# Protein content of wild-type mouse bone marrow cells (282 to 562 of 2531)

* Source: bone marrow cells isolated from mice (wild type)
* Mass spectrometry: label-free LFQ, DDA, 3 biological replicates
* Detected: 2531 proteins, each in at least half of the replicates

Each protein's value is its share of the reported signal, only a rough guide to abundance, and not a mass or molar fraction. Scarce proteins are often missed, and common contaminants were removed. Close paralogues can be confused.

282. Psmb4  0.072%
283. Wdr1  0.072%
284. Ctsb  0.072%
285. Rhoa  0.071%
286. Hp  0.071%
287. Kpnb1  0.071%
288. Atp5po  0.071%
289. Rpl36a  0.07%
290. Rpl13a  0.07%
291. Ear1  0.07%
292. Cct4  0.069%
293. Rpl19  0.068%
294. Mtpn  0.068%
295. Arpc3  0.068%
296. Gpx1  0.068%
297. Rpl23  0.068%
298. Prdx3  0.067%
299. Gsr  0.067%
300. Phgdh  0.066%
301. Rpl22  0.066%
302. Ank1  0.066%
303. Tmed10  0.066%
304. Eif2s3x/Eif2s3y  0.065%
305. Pxn  0.065%
306. Snrpd3  0.065%
307. Rbmxl1  0.065%
308. Gsn  0.065%
309. Srsf3  0.065%
310. Capzb  0.064%
311. Bsg  0.064%
312. Atp5me  0.064%
313. Phb2  0.064%
314. Sub1  0.064%
315. Gmfg  0.063%
316. Tuba4a  0.063%
317. Rpl32  0.062%
318. Syncrip  0.062%
319. Cct8  0.062%
320. Thbs1  0.062%
321. Arpc2  0.062%
322. Rpl30  0.061%
323. Ptpn6  0.061%
324. Iqgap1  0.061%
325. Adpgk  0.061%
326. Tpm4  0.061%
327. Vars1  0.061%
328. Elavl1  0.061%
329. Dld  0.061%
330. Tcp1  0.06%
331. Lrrc59  0.06%
332. Rpl29  0.06%
333. Slc25a4  0.06%
334. Rpl37a  0.06%
335. Myh1  0.06%
336. Acaa2  0.059%
337. Rpl35  0.059%
338. Ap1b1  0.058%
339. Rrm1  0.057%
340. Aco2  0.057%
341. Akr1b1  0.057%
342. Cdc42  0.056%
343. Mcm4  0.056%
344. Hprt1  0.056%
345. Ola1  0.056%
346. Cox6b1  0.055%
347. Cox7a2  0.055%
348. Pgls  0.055%
349. Rcc2  0.054%
350. Fasn  0.054%
351. Ppp2r1a  0.054%
352. Cox6c  0.054%
353. Ahcy  0.053%
354. Rps28  0.053%
355. Etfa  0.053%
356. Ywhaq  0.053%
357. Lgals3  0.053%
358. Stip1  0.053%
359. U2af2  0.053%
360. Lsp1  0.053%
361. Hspa9  0.053%
362. Etfb  0.053%
363. C3  0.053%
364. Myl12a  0.053%
365. Sptb  0.053%
366. Rpl35a  0.052%
367. Psma3  0.052%
368. Slc3a2  0.052%
369. Ogdh  0.052%
370. Psmb6  0.052%
371. Dars1  0.051%
372. Tf  0.051%
373. Srm  0.051%
374. Alad  0.051%
375. Sun2  0.051%
376. Capza2  0.051%
377. Psme1  0.051%
378. Hmgb3  0.051%
379. Sarnp  0.051%
380. Ube2n  0.05%
381. Uqcrc2  0.05%
382. Eif2s1  0.05%
383. Hspa4  0.05%
384. Erp29  0.05%
385. Tpp1  0.05%
386. Ptbp3  0.05%
387. Hnrnpa1  0.05%
388. Sdha  0.049%
389. Mybbp1a  0.049%
390. Rpl36  0.049%
391. Psma4  0.049%
392. Tnnt3  0.049%
393. Cyrib  0.049%
394. Ttr  0.048%
395. Psmd2  0.048%
396. Eif3c  0.048%
397. Cct7  0.048%
398. Bpgm  0.048%
399. Eif3a  0.048%
400. Rpl21  0.048%
401. Vdac3  0.047%
402. Cox5b  0.047%
403. Khsrp  0.047%
404. Cndp2  0.047%
405. Fen1  0.047%
406. Mcm2  0.047%
407. Mcm5  0.046%
408. Anp32e  0.046%
409. Rab1a  0.046%
410. Actn1  0.046%
411. B2m  0.046%
412. H2-D1/H2-L  0.046%
413. Ddx3x/D1Pas1/Ddx3y  0.046%
414. Anxa3  0.046%
415. Tpm2  0.045%
416. Lims1  0.045%
417. Ethe1  0.045%
418. Grn  0.045%
419. Glud1  0.044%
420. Cog5  0.044%
421. Dek  0.044%
422. Psma7  0.044%
423. Coro7  0.044%
424. Spta1  0.044%
425. Rpn1  0.044%
426. Hint1  0.044%
427. Hadha  0.044%
428. Atp5pd  0.044%
429. Ybx1  0.043%
430. Atp5f1c  0.043%
431. Cd47  0.043%
432. Set  0.043%
433. Prpf19  0.043%
434. Stom  0.043%
435. Dnajc9  0.043%
436. Atic  0.043%
437. Mmp8  0.043%
438. Cct5  0.043%
439. Ranbp1  0.043%
440. Idh2  0.043%
441. Tardbp  0.043%
442. Cpox  0.042%
443. Mtco2  0.042%
444. Rps10  0.042%
445. Cyc1  0.042%
446. Dstn  0.042%
447. Ube2l6  0.042%
448. Aldh9a1  0.042%
449. Cstb  0.042%
450. Sf3b3  0.042%
451. Gart  0.041%
452. Pdia4  0.041%
453. Ctsa  0.041%
454. Psmc2  0.04%
455. Nono  0.04%
456. Ube2l3  0.04%
457. Top2a  0.04%
458. Eif4a3  0.04%
459. Uqcrq  0.04%
460. Hexb  0.04%
461. Glrx  0.04%
462. Ak2  0.039%
463. Nop56  0.039%
464. Ddost  0.039%
465. Actn3  0.039%
466. Ncf4  0.039%
467. Hnrnpl  0.039%
468. Mcm3  0.039%
469. Atp5pb  0.039%
470. Ppp1ca  0.039%
471. Psmd13  0.039%
472. Ezr  0.039%
473. Ddx21  0.039%
474. Mki67  0.038%
475. Ube2v1  0.038%
476. Glo1  0.038%
477. Hadhb  0.038%
478. Samhd1  0.038%
479. Rangap1  0.038%
480. Ckap4  0.038%
481. Npc2  0.038%
482. Cybb  0.037%
483. Hnrnpc  0.037%
484. Rbbp4  0.037%
485. Septin9  0.037%
486. Mapre1  0.037%
487. Pdcd6ip  0.037%
488. Pdhb  0.037%
489. Sars1  0.037%
490. Esd  0.037%
491. Cand1  0.037%
492. Hnrnph1  0.037%
493. Pebp1  0.037%
494. Raly  0.037%
495. Dynll1  0.037%
496. Ctsz  0.037%
497. Psmd6  0.037%
498. Rps21  0.037%
499. Alox5ap  0.037%
500. Fh  0.037%
501. Psmb8  0.037%
502. Mcm6  0.036%
503. Spcs3  0.036%
504. Dut  0.036%
505. Prkcsh  0.036%
506. Fis1  0.036%
507. Hars1  0.036%
508. Pvalb  0.036%
509. Srsf7  0.036%
510. Anxa11  0.036%
511. Snca  0.036%
512. Eif3f  0.036%
513. Smarca5  0.036%
514. Paics  0.035%
515. Snu13  0.035%
516. Mcm7  0.035%
517. Atp1a1  0.035%
518. Snrpd2  0.035%
519. Eif1a  0.035%
520. Ppid  0.035%
521. Ddb1  0.035%
522. Nap1l1  0.035%
523. Ptges3  0.035%
524. Atp5mk  0.035%
525. Arf1/Arf3  0.035%
526. Psmd3  0.035%
527. Vps35  0.035%
528. Bzw1  0.034%
529. Hnrnpr  0.034%
530. Khdrbs1  0.034%
531. Nme1  0.034%
532. Hp1bp3  0.034%
533. Cops3  0.034%
534. Atp5f1e  0.034%
535. Prss34  0.034%
536. Srsf1  0.034%
537. Ncf2  0.034%
538. Ifi47  0.034%
539. Lasp1  0.034%
540. Atp5if1  0.033%
541. Alyref/Alyref2  0.033%
542. Ssrp1  0.033%
543. H1-0  0.033%
544. Esyt1  0.033%
545. Fabp4  0.033%
546. Rab2a  0.033%
547. Vta1  0.033%
548. Erh  0.033%
549. Nap1l4  0.033%
550. Hemgn  0.033%
551. Serpinb6  0.033%
552. Fubp1  0.032%
553. Slc25a12  0.032%
554. Ncf1  0.032%
555. Celf2  0.032%
556. Eif4h  0.032%
557. Msra  0.032%
558. Kars1  0.032%
559. Psma1  0.032%
560. Hnrnpul1  0.032%
561. Rbm3  0.032%
562. Mgst1  0.032%